At1g01630 Sec14p-like phosphatidylinositol transfer family protein, Arabidopsis thaliana

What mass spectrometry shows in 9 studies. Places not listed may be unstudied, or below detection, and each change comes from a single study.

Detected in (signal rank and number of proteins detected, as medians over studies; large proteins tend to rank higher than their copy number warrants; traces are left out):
  whole plant — #2400 of 7300 (2 studies, 1900 to 2900)
  leaf epidermis (Arabidopsis thaliana with Fusarium graminearum) — #2200 of 3600 (1 study)
  seedling — #3000 of 4700 (3 studies, 2300 to 4600)

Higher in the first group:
  150 mM NaCl for 2 days vs untreated, in Col-0 [seedlings of Arabidopsis thaliana Col-0]: 1.6x (n=3)
  snap33-1 mutant vs wild type [12-day-old Arabidopsis thaliana seedlings]: 2x (n=3)

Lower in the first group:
  10 mM KNO3 vs 1 mM KNO3, in nlp7 mutant [roots of 11-day-old Arabidopsis thaliana seedlings]: 310x (n=4)

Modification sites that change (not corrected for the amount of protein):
  K84 ubiquitination (K-ε-GG) (AT1G01630): dexamethasone (10 µM, 6 h, VND7 induction) vs mock, in VND7-VP16-GR line [10-day-old Arabidopsis thaliana seedlings]: 1.6x lower (n=4)